## TG 18:1_36:0

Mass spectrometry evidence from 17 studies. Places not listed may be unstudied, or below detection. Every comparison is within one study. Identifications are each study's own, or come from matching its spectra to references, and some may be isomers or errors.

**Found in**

* blood plasma (Homo sapiens); 4 studies
* blood plasma (Mus musculus); 2 studies
* blood serum (Bos taurus); 1 study
* blood serum (Homo sapiens); 1 study
* adipose stem cells (Homo sapiens); 1 study
* umbilical cord blood plasma (Homo sapiens); 1 study
* MCF-7 cells (Homo sapiens); 1 study
* T-47D cells (Homo sapiens); 1 study
* A549 cells (Homo sapiens); 1 study
* bone marrow-derived macrophages (Mus musculus); 1 study
* liver tumor (Mus musculus); 1 study
* liver (Mus musculus); 1 study
* white adipose tissue (Myotis lucifugus); 1 study

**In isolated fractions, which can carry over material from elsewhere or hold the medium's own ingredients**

* SH-SY5Y cells, endolysosomes (Homo sapiens); 1 study

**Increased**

* long-chain triglyceride ketogenic diet vs control diet [plasma of mice bearing A375 human melanoma xenografts]: 6.3x (n=11)
* LCT-MCT ketogenic diet vs control diet [plasma of mice bearing A375 human melanoma xenografts]: 5.7x (n=10)
* long-chain triglyceride ketogenic diet vs control diet [plasma of mice bearing WM3000 human melanoma xenografts]: 3.7x (n=12)
* LCT-MCT ketogenic diet vs control diet [plasma of mice bearing WM3000 human melanoma xenografts]: 3.7x (n=12); this study has 3 more such comparisons
* streptozotocin-induced diabetes (16 weeks) vs non-diabetic vehicle [blood plasma of adult male FVB/NJ mice]: 4.6x (n=6)
* acetylated LDL preload vs untreated [bone marrow-derived macrophages from male C57BL/6J mice]: 3.8x (n=4)
* TLR3 ligand (48 h) vs untreated [bone marrow-derived macrophages from male C57BL/6J mice]: 14x (n=4)
* TLR4 ligand (48 h) vs untreated [bone marrow-derived macrophages from male C57BL/6J mice]: 26x (n=4)
* TLR7 ligand (48 h) vs untreated [bone marrow-derived macrophages from male C57BL/6J mice]: 2.5x (n=4); this study has 4 more such comparisons
* TLR3 ligand (24 h) vs untreated [bone marrow-derived macrophages differentiated in culture from C57BL/6J mice]: 2.2x (n=4)
* TLR4 ligand (24 h) vs untreated [bone marrow-derived macrophages differentiated in culture from C57BL/6J mice]: 2.7x (n=4)
* TLR2 ligand (48 h) vs untreated [bone marrow-derived macrophages differentiated in culture from C57BL/6J mice]: 1.8x (n=4)
* TLR3 ligand (48 h) vs untreated [bone marrow-derived macrophages differentiated in culture from C57BL/6J mice]: 8.3x (n=4); this study has 3 more such comparisons
* TLR2 ligand (48 h) vs untreated, wild type [bone marrow-derived macrophages from C57BL/6J mice]: 2.1x (n=4)
* TLR3 ligand (48 h) vs untreated, wild type [bone marrow-derived macrophages from C57BL/6J mice]: 6.7x (n=3)
* TLR4 ligand (48 h) vs untreated, wild type [bone marrow-derived macrophages from C57BL/6J mice]: 11x (n=4)
* TLR2 ligand (48 h) vs untreated, TRIF knockout [bone marrow-derived macrophages from C57BL/6J mice]: 2x (n=4); this study has 2 more such comparisons
* TLR2 ligand (48 h) vs untreated [bone marrow-derived macrophages from C57BL/6J mice]: 2x (n=4)
* TLR3 ligand (48 h) vs untreated [bone marrow-derived macrophages from C57BL/6J mice]: 18x (n=4)
* TLR4 ligand (48 h) vs untreated [bone marrow-derived macrophages from C57BL/6J mice]: 12x (n=4)
* TLR7 ligand (48 h) vs untreated [bone marrow-derived macrophages from C57BL/6J mice]: 6.8x (n=4); this study has 2 more such comparisons
* TLR3 ligand vs untreated [bone marrow-derived macrophages from C57BL/6J mice, wild-type]: 6.8x (n=4)
* TLR4 ligand vs untreated [bone marrow-derived macrophages from C57BL/6J mice, wild-type]: 4.8x (n=4)
* TLR4 ligand plus interferon-gamma vs untreated [bone marrow-derived macrophages from C57BL/6J mice, wild-type]: 7.4x (n=4)
* TLR4 ligand vs untreated, in IFNAR knockout cells [bone marrow-derived macrophages from C57BL/6J mice, IFNAR knockout]: 1.6x (n=4)
* TLR4 ligand plus interferon-gamma vs untreated, in IFNAR knockout cells [bone marrow-derived macrophages from C57BL/6J mice, IFNAR knockout]: 4.5x (n=4)
* chronic 10% CCl4 vs olive oil control [liver of adult male mice]: 3.3x (n=6)
* giredestrant (7 days) vs DMSO [human MCF-7 breast cancer cells]: 1.5x (n=4)
* palbociclib (200 nM, 7 days) vs DMSO [human MCF-7 breast cancer cells]: 1.6x (n=4)
* giredestrant plus palbociclib (7 days) vs DMSO [human MCF-7 breast cancer cells]: 3.7x (n=4)

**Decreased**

* doxycycline vs no doxycycline, luciferase construct [human A549 lung cancer cells with doxycycline-inducible NRF2 shRNA and rescue construct]: 1.6x (n=4)
* giredestrant (1 nM, 7 days) vs DMSO [human T-47D breast cancer cells]: 1.7x (n=4)
* giredestrant plus palbociclib (7 days) vs DMSO [human T-47D breast cancer cells]: 2.3x (n=4)